Title: usp34, ubiquitinyl hydrolase 1 in Danio rerio

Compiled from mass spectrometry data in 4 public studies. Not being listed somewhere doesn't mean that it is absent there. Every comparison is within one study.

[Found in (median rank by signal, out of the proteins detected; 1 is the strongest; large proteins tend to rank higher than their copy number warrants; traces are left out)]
• sperm — rank 530 of 4700 (1 study)
• larval trunk — rank 4000 of 6800 (1 study)
• PAC2 cells — rank 4500 of 6400 (1 study)
• embryo — rank 5000 of 7700 (1 study)